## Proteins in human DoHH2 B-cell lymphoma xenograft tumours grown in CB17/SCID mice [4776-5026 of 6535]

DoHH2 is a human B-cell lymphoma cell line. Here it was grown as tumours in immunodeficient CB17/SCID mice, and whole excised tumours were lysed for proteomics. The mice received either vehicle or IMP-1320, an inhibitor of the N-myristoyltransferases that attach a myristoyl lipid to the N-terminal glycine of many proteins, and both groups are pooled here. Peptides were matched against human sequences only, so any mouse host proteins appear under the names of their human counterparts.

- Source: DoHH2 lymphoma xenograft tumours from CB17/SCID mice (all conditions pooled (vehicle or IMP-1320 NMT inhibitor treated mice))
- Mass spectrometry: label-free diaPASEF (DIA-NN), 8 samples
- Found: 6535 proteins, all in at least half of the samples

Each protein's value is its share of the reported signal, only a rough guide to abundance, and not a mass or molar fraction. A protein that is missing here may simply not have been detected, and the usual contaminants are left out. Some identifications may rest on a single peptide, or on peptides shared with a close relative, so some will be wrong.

4776. Metaxin-1 (MTX1) [9.8 ppm]
4777. Neutral amino acid transporter A (SLC1A4) [9.8 ppm]
4778. Centrosomal protein of 76 kDa (CEP76) [9.8 ppm]
4779. Stromal cell-derived factor 2-like protein 1 (SDF2L1) [9.8 ppm]
4780. DNA-binding protein RFX7 (RFX7) [9.8 ppm, seen in 7 of 8]
4781. Suppressor of IKBKE 1 (SIKE1) [9.8 ppm]
4782. ATP synthase F(1) complex subunit epsilon, mitochondrial (ATP5F1E/ATP5F1EP2) [9.8 ppm, seen in 6 of 8]
4783. PAX3- and PAX7-binding protein 1 (PAXBP1) [9.8 ppm]
4784. Cullin-associated NEDD8-dissociated protein 2 (CAND2) [9.8 ppm]
4785. Separin (ESPL1) [9.8 ppm]
4786. ATP-dependent RNA helicase DHX33 (DHX33) [9.8 ppm]
4787. Vesicle-associated membrane protein 7 (VAMP7) [9.8 ppm]
4788. FAST kinase domain-containing protein 2, mitochondrial (FASTKD2) [9.8 ppm]
4789. Probable ATP-dependent RNA helicase DHX37 (DHX37) [9.7 ppm]
4790. UPF0415 protein C7orf25 (C7orf25) [9.7 ppm]
4791. PH and SEC7 domain-containing protein 4 (PSD4) [9.7 ppm]
4792. Serine beta-lactamase-like protein LACTB, mitochondrial (LACTB) [9.7 ppm]
4793. Transmembrane protein 14C (TMEM14C) [9.7 ppm, seen in 6 of 8]
4794. Afadin (AFDN) [9.7 ppm]
4795. AT-rich interactive domain-containing protein 2 (ARID2) [9.7 ppm]
4796. Transcription factor 12 (TCF12) [9.7 ppm]
4797. Fucose mutarotase (FUOM) [9.7 ppm]
4798. MAP kinase-interacting serine/threonine-protein kinase 2 (MKNK2) [9.7 ppm]
4799. Guanine nucleotide-binding protein G(I)/G(S)/G(O) subunit gamma-2 (GNG2) [9.7 ppm]
4800. Sodium bicarbonate cotransporter 3 (SLC4A7) [9.7 ppm]
4801. Mitochondrial potassium channel ATP-binding subunit (ABCB8) [9.7 ppm, seen in 7 of 8]
4802. Serine palmitoyltransferase 1 (SPTLC1) [9.7 ppm]
4803. WASH complex subunit 2A (WASHC2A) [9.7 ppm]
4804. Protein FAM98C (FAM98C) [9.6 ppm]
4805. CXXC-type zinc finger protein 1 (CXXC1) [9.6 ppm]
4806. Eukaryotic translation initiation factor 4 gamma 3 (EIF4G3) [9.6 ppm]
4807. Liprin-alpha-1 (PPFIA1) [9.6 ppm]
4808. DNA repair protein complementing XP-C cells (XPC) [9.6 ppm]
4809. Mitochondrial mRNA pseudouridine synthase RPUSD3 (RPUSD3) [9.6 ppm]
4810. Transmembrane protein 43 (TMEM43) [9.6 ppm]
4811. Actin nucleation-promoting factor WASL (WASL) [9.6 ppm]
4812. Protein-glucosylgalactosylhydroxylysine glucosidase (PGGHG) [9.6 ppm]
4813. Exocyst complex component 3 (EXOC3) [9.6 ppm]
4814. Mediator of RNA polymerase II transcription subunit 14 (MED14) [9.6 ppm]
4815. Protein N-terminal glutamine amidohydrolase (NTAQ1) [9.6 ppm]
4816. Phosphatidylinositol 4,5-bisphosphate 3-kinase catalytic subunit alpha isoform (PIK3CA) [9.6 ppm]
4817. Protein PMS2CL (PMS2CL) [9.6 ppm]
4818. Serine/threonine-protein kinase TBK1 (TBK1) [9.6 ppm]
4819. F-box only protein 38 (FBXO38) [9.6 ppm]
4820. PDZ and LIM domain protein 4 (PDLIM4) [9.5 ppm]
4821. Golgin subfamily A member 5 (GOLGA5) [9.5 ppm]
4822. Protein ecdysoneless homolog (ECD) [9.5 ppm]
4823. Zinc finger and BTB domain-containing protein 2 (ZBTB2) [9.5 ppm]
4824. GRB2-associated-binding protein 1 (GAB1) [9.5 ppm]
4825. Ribosomal oxygenase 1 (RIOX1) [9.5 ppm]
4826. Egl nine homolog 1 (EGLN1) [9.5 ppm]
4827. DET1 homolog (DET1) [9.5 ppm]
4828. F-box only protein 30 (FBXO30) [9.5 ppm]
4829. HEAT repeat-containing protein 3 (HEATR3) [9.5 ppm]
4830. Zinc finger TRAF-type-containing protein 1 (ZFTRAF1) [9.5 ppm]
4831. Myocyte-specific enhancer factor 2A (MEF2A) [9.5 ppm]
4832. Nectin-1 (NECTIN1) [9.5 ppm, seen in 7 of 8]
4833. ATP-dependent RNA helicase DDX55 (DDX55) [9.5 ppm]
4834. Zinc finger HIT domain-containing protein 2 (ZNHIT2) [9.5 ppm]
4835. UPF0449 protein C19orf25 (C19orf25) [9.5 ppm]
4836. HAUS augmin-like complex subunit 4 (HAUS4) [9.5 ppm]
4837. KH homology domain-containing protein 4 (KHDC4) [9.5 ppm]
4838. Ganglioside-induced differentiation-associated protein 2 (GDAP2) [9.4 ppm]
4839. Malignant fibrous histiocytoma-amplified sequence 1 (MFHAS1) [9.4 ppm]
4840. Centrosomal protein of 85 kDa (CEP85) [9.4 ppm]
4841. Transmembrane protein 106B (TMEM106B) [9.4 ppm]
4842. ATPase family gene 2 protein homolog B (AFG2B) [9.4 ppm]
4843. AP-4 complex subunit sigma-1 (AP4S1) [9.4 ppm]
4844. M-phase inducer phosphatase 3 (CDC25C) [9.4 ppm]
4845. U3 small nucleolar ribonucleoprotein protein MPP10 (MPHOSPH10) [9.4 ppm]
4846. Protein mono-ADP-ribosyltransferase PARP3 (PARP3) [9.4 ppm]
4847. S100P-binding protein (S100PBP) [9.4 ppm]
4848. Torsin-1A-interacting protein 2, isoform IFRG15 (TOR1AIP2) [9.4 ppm]
4849. Ras-related protein Rab-43 (RAB43) [9.4 ppm]
4850. Nucleolar GTP-binding protein 2 (GNL2) [9.4 ppm]
4851. PAX-interacting protein 1 (PAXIP1) [9.4 ppm]
4852. Syntaxin-binding protein 4 (STXBP4) [9.4 ppm]
4853. Serum paraoxonase/lactonase 3 (PON3) [9.4 ppm]
4854. Proline-rich AKT1 substrate 1 (AKT1S1) [9.4 ppm]
4855. DnaJ homolog subfamily B member 4 (DNAJB4) [9.4 ppm]
4856. Neuroplastin (NPTN) [9.4 ppm]
4857. Sideroflexin-4 (SFXN4) [9.4 ppm, seen in 7 of 8]
4858. HCLS1-associated protein X-1 (HAX1) [9.4 ppm]
4859. Putative tyrosine carboxypeptidase MATCAP2 (MATCAP2) [9.4 ppm, seen in 4 of 8]
4860. Chromodomain-helicase-DNA-binding protein 8 (CHD8) [9.4 ppm]
4861. DDB1- and CUL4-associated factor 13 (DCAF13) [9.4 ppm]
4862. Kinesin light chain 4 (KLC4) [9.4 ppm]
4863. 5'-nucleotidase domain-containing protein 2 (NT5DC2) [9.3 ppm]
4864. Kinetochore-associated protein DSN1 homolog (DSN1) [9.3 ppm]
4865. Disks large-associated protein 4 (DLGAP4) [9.3 ppm]
4866. OCIA domain-containing protein 2 (OCIAD2) [9.3 ppm]
4867. [F-actin]-monooxygenase MICAL3 (MICAL3) [9.3 ppm]
4868. ER degradation-enhancing alpha-mannosidase-like protein 3 (EDEM3) [9.3 ppm]
4869. Integrin beta-2 (ITGB2) [9.3 ppm]
4870. BTB/POZ domain-containing protein KCTD18 (KCTD18) [9.3 ppm]
4871. Cysteine protease ATG4C (ATG4C) [9.3 ppm]
4872. Mitochondrial fission regulator 2 (MTFR2) [9.3 ppm]
4873. RPA-related protein RADX (RADX) [9.3 ppm]
4874. Tyrosine-protein kinase Fer (FER/FES) [9.3 ppm, seen in 7 of 8]
4875. Integrator complex subunit 4 (INTS4) [9.3 ppm]
4876. Enoyl-CoA hydratase domain-containing protein 3, mitochondrial (ECHDC3) [9.3 ppm]
4877. Protein BANP (BANP) [9.3 ppm]
4878. E3 ubiquitin-protein ligase RNF34 (RNF34) [9.3 ppm]
4879. Alpha-parvin (PARVA) [9.3 ppm]
4880. tRNA wybutosine-synthesizing protein 3 homolog (TYW3) [9.3 ppm]
4881. GPN-loop GTPase 2 (GPN2) [9.3 ppm]
4882. Collagen alpha-1(V) chain (COL5A1) [9.3 ppm]
4883. Protein kinase C and casein kinase substrate in neurons protein 1 (PACSIN1) [9.3 ppm]
4884. Iron-sulfur cluster co-chaperone protein HscB (HSCB) [9.2 ppm]
4885. Myb/SANT-like DNA-binding domain-containing protein 2 (MSANTD2) [9.2 ppm]
4886. Angiogenic factor with G patch and FHA domains 1 (AGGF1) [9.2 ppm, seen in 7 of 8]
4887. Actin-related protein 3B (ACTR3B) [9.2 ppm]
4888. Hexokinase-3 (HK3) [9.2 ppm]
4889. Probable RNA-binding protein EIF1AD (EIF1AD) [9.2 ppm]
4890. MOB kinase activator 3A (MOB3A) [9.2 ppm]
4891. ORM1-like protein 2 (ORMDL2/ORMDL3/ORMDL1) [9.2 ppm]
4892. Elongin-A (ELOA) [9.2 ppm]
4893. Secretory carrier-associated membrane protein 2 (SCAMP2) [9.2 ppm]
4894. DNA endonuclease RBBP8 (RBBP8) [9.2 ppm]
4895. Krueppel-like factor 13 (KLF13) [9.2 ppm]
4896. WD repeat-containing protein 13 (WDR13) [9.2 ppm]
4897. Transcription factor E2F2 (E2F2/E2F3) [9.2 ppm]
4898. Shugoshin 2 (SGO2) [9.2 ppm]
4899. Laminin subunit alpha-2 (LAMA2) [9.2 ppm]
4900. rRNA N(6)-adenosine-methyltransferase ZCCHC4 (ZCCHC4) [9.2 ppm]
4901. Ubiquitin-conjugating enzyme E2 B (UBE2B) [9.1 ppm]
4902. Centromere protein K (CENPK) [9.1 ppm]
4903. E3 ubiquitin-protein ligase SMURF2 (SMURF2) [9.1 ppm, seen in 6 of 8]
4904. Mitochondrial import inner membrane translocase subunit TIM14 (DNAJC19) [9.1 ppm]
4905. N-alpha-acetyltransferase 38, NatC auxiliary subunit (NAA38) [9.1 ppm]
4906. Sperm surface protein Sp17 (SPA17) [9.1 ppm]
4907. Coilin (COIL) [9.1 ppm]
4908. Regulator of G-protein signaling 14 (RGS14) [9.1 ppm]
4909. Steryl-sulfatase (STS) [9.1 ppm]
4910. Multiple myeloma tumor-associated protein 2 (MMTAG2) [9.1 ppm]
4911. Brefeldin A-inhibited guanine nucleotide-exchange protein 2 (ARFGEF2/ARFGEF1) [9.1 ppm]
4912. General transcription factor 3C polypeptide 3 (GTF3C3) [9.1 ppm]
4913. Butyrophilin-like protein 9 (BTNL9) [9.1 ppm, seen in 5 of 8]
4914. Protein MCM10 homolog (MCM10) [9.1 ppm]
4915. N6-Methyl-AMP deaminase (MAPDA) [9.1 ppm]
4916. Katanin p80 WD40 repeat-containing subunit B1 (KATNB1) [9.1 ppm]
4917. Extended synaptotagmin-2 (ESYT2) [9.1 ppm]
4918. DNA-binding protein RFXANK (RFXANK) [9.1 ppm]
4919. Ubiquinone biosynthesis O-methyltransferase, mitochondrial (COQ3) [9.1 ppm]
4920. Sphingosine-1-phosphate lyase 1 (SGPL1) [9.1 ppm]
4921. Enoyl-CoA hydratase domain-containing protein 2, mitochondrial (ECHDC2) [9 ppm, seen in 6 of 8]
4922. DnaJ homolog subfamily C member 12 (DNAJC12) [9 ppm]
4923. Nucleus accumbens-associated protein 1 (NACC1) [9 ppm]
4924. Ubiquitin carboxyl-terminal hydrolase CYLD (CYLD) [9 ppm, seen in 7 of 8]
4925. AP2-associated protein kinase 1 (AAK1) [9 ppm]
4926. Serine/threonine-protein phosphatase 6 regulatory ankyrin repeat subunit C (ANKRD52) [9 ppm]
4927. Retinoic acid receptor RXR-beta (RXRB) [9 ppm]
4928. Mediator of RNA polymerase II transcription subunit 6 (MED6) [9 ppm]
4929. Splicing factor, arginine/serine-rich 19 (SCAF1) [9 ppm]
4930. UDP-N-acetylglucosamine transferase subunit ALG13 (ALG13) [9 ppm]
4931. Protein Niban 3 (NIBAN3) [9 ppm]
4932. Cytochrome c oxidase assembly protein COX20, mitochondrial (COX20) [9 ppm]
4933. Carboxypeptidase N catalytic chain (CPN1) [9 ppm]
4934. Nucleoside diphosphate kinase 6 (NME6) [9 ppm]
4935. Exocyst complex component 7 (EXOC7) [9 ppm]
4936. Protein UXT (UXT) [9 ppm]
4937. tRNA pseudouridine synthase Pus10 (PUS10) [9 ppm]
4938. Arfaptin-2 (ARFIP2) [8.9 ppm]
4939. RCC1 and BTB domain-containing protein 1 (RCBTB1) [8.9 ppm]
4940. Heat shock protein beta-2 (HSPB2) [8.9 ppm, seen in 7 of 8]
4941. Endonuclease domain-containing 1 protein (ENDOD1) [8.9 ppm]
4942. Rab-3A-interacting protein (RAB3IP) [8.9 ppm]
4943. Stromal cell-derived factor 2 (SDF2) [8.9 ppm]
4944. Signal peptide peptidase (HM13) [8.9 ppm]
4945. Mitochondrial assembly of ribosomal large subunit protein 1 (MALSU1) [8.9 ppm]
4946. Cytosolic iron-sulfur assembly component 2B (CIAO2B) [8.9 ppm]
4947. Ankyrin repeat domain-containing protein 54 (ANKRD54) [8.9 ppm]
4948. TRPM8 channel-associated factor 1 (TCAF1) [8.9 ppm]
4949. Phospholysine phosphohistidine inorganic pyrophosphate phosphatase (LHPP) [8.9 ppm]
4950. Gem-associated protein 4 (GEMIN4) [8.9 ppm]
4951. Lymphoid enhancer-binding factor 1 (LEF1/TCF7L2/TCF7) [8.9 ppm]
4952. Telomere length regulation protein TEL2 homolog (TELO2) [8.9 ppm]
4953. Cytoplasmic protein NCK2 (NCK2) [8.8 ppm]
4954. Alpha-N-acetylglucosaminidase (NAGLU) [8.8 ppm]
4955. FAD synthase (FLAD1) [8.8 ppm]
4956. Zinc finger protein 281 (ZNF281) [8.8 ppm]
4957. UDP-glucuronosyltransferase 1A6 (UGT1A6/UGT1A5/UGT1A9/…) [8.8 ppm, seen in 6 of 8]
4958. Cytochrome c oxidase subunit 6B1 (COX6B1) [8.8 ppm, seen in 6 of 8]
4959. BTB/POZ domain-containing protein KCTD2 (KCTD2) [8.8 ppm]
4960. NADH dehydrogenase [ubiquinone] 1 subunit C2 (NDUFC2/NDUFC2-KCTD14) [8.8 ppm]
4961. Protein N-lysine methyltransferase METTL21D (VCPKMT) [8.8 ppm]
4962. Aminoacylase-1 (ACY1) [8.8 ppm]
4963. Gem-associated protein 7 (GEMIN7) [8.8 ppm]
4964. Mediator of RNA polymerase II transcription subunit 29 (MED29) [8.8 ppm]
4965. General transcription factor IIH subunit 5 (GTF2H5) [8.8 ppm]
4966. tRNA pseudouridine(38/39) synthase (PUS3) [8.8 ppm]
4967. Baculoviral IAP repeat-containing protein 2 (BIRC2/BIRC3) [8.8 ppm]
4968. Thioredoxin-interacting protein (TXNIP) [8.8 ppm]
4969. Cytospin-A (SPECC1L) [8.8 ppm]
4970. 182 kDa tankyrase-1-binding protein (TNKS1BP1) [8.8 ppm]
4971. Purine nucleoside phosphorylase LACC1 (LACC1) [8.8 ppm, seen in 7 of 8]
4972. Threonylcarbamoyladenosine tRNA methylthiotransferase (CDKAL1) [8.7 ppm]
4973. Cation-independent mannose-6-phosphate receptor (IGF2R) [8.7 ppm]
4974. N-acylethanolamine-hydrolyzing acid amidase (NAAA) [8.7 ppm, seen in 7 of 8]
4975. 2-hydroxyacyl-CoA lyase 1 (HACL1) [8.7 ppm]
4976. Protein ECT2 (ECT2) [8.7 ppm]
4977. Retinol dehydrogenase 13 (RDH13) [8.7 ppm]
4978. Sulfite oxidase, mitochondrial (SUOX) [8.7 ppm, seen in 7 of 8]
4979. tRNA N(3)-cytidine methyltransferase METTL2A (METTL2A) [8.7 ppm, seen in 6 of 8]
4980. Protein Mdm4 (MDM4) [8.7 ppm]
4981. Musculoskeletal embryonic nuclear protein 1 (MUSTN1) [8.7 ppm]
4982. ATP-binding cassette sub-family B member 10, mitochondrial (ABCB10) [8.7 ppm]
4983. KAT8 regulatory NSL complex subunit 3 (KANSL3) [8.7 ppm]
4984. Protein bicaudal D homolog 1 (BICD1) [8.7 ppm]
4985. Heat shock protein beta-8 (HSPB8) [8.7 ppm, seen in 7 of 8]
4986. PDZ domain-containing protein 11 (PDZD11) [8.7 ppm]
4987. Transcription factor E2F5 (E2F5) [8.7 ppm]
4988. Regulator of G-protein signaling 13 (RGS13) [8.7 ppm]
4989. Ras-related protein Rab-3A (RAB3A) [8.7 ppm]
4990. Utrophin (UTRN) [8.7 ppm]
4991. Epsin-2 (EPN2) [8.7 ppm]
4992. Band 4.1-like protein 1 (EPB41L1) [8.7 ppm]
4993. Golgi apparatus protein 1 (GLG1) [8.7 ppm]
4994. Aprataxin and PNK-like factor (APLF) [8.6 ppm]
4995. Fc receptor-like protein 1 (FCRL1) [8.6 ppm]
4996. Ankyrin repeat domain-containing protein 16 (ANKRD16) [8.6 ppm]
4997. Transcription factor SOX-5 (SOX5) [8.6 ppm]
4998. Lysine-specific demethylase 5A (KDM5A) [8.6 ppm, seen in 7 of 8]
4999. NTF2-related export protein 2 (NXT2) [8.6 ppm]
5000. Microtubule-actin cross-linking factor 1, isoforms 1/2/3/4/5 (MACF1) [8.6 ppm]
5001. BET1 homolog (BET1) [8.6 ppm]
5002. Protein LBH (LBH) [8.6 ppm]
5003. Protein downstream neighbor of Son (DONSON) [8.6 ppm]
5004. Selenoprotein P (SELENOP) [8.6 ppm, seen in 7 of 8]
5005. Interferon regulatory factor 5 (IRF5) [8.6 ppm]
5006. Mitochondrial dicarboxylate carrier (SLC25A10) [8.6 ppm]
5007. Alpha-ketoglutarate-dependent dioxygenase alkB homolog 3 (ALKBH3) [8.6 ppm]
5008. Bis(5'-nucleosyl)-tetraphosphatase [asymmetrical] (NUDT2) [8.6 ppm]
5009. Zinc finger protein 644 (ZNF644) [8.6 ppm]
5010. Runt-related transcription factor 1 (RUNX1) [8.6 ppm]
5011. G patch domain-containing protein 8 (GPATCH8) [8.5 ppm]
5012. Cell cycle regulator of non-homologous end joining (CYREN) [8.5 ppm]
5013. Rap guanine nucleotide exchange factor 1 (RAPGEF1) [8.5 ppm]
5014. Pleckstrin homology domain-containing family A member 1 (PLEKHA1) [8.5 ppm]
5015. Ras GTPase-activating protein 2 (RASA2) [8.5 ppm]
5016. Aldehyde dehydrogenase family 3 member A2 (ALDH3A2) [8.5 ppm]
5017. Acyl-CoA synthetase short-chain family member 3, mitochondrial (ACSS3) [8.5 ppm, seen in 5 of 8]
5018. Protein MAK16 homolog (MAK16) [8.5 ppm]
5019. Acylglycerol kinase, mitochondrial (AGK) [8.5 ppm]
5020. Trans-Golgi network integral membrane protein 2 (TGOLN2) [8.5 ppm]
5021. Plasma membrane calcium-transporting ATPase 1 (ATP2B1) [8.5 ppm]
5022. DNA-binding protein RFX5 (RFX5) [8.5 ppm]
5023. Neurofilament medium polypeptide (NEFM) [8.5 ppm]
5024. Kelch-like protein 18 (KLHL18) [8.5 ppm]
5025. Zinc finger ZZ-type and EF-hand domain-containing protein 1 (ZZEF1) [8.5 ppm, seen in 7 of 8]
5026. Histone acetyltransferase KAT5 (KAT5) [8.5 ppm]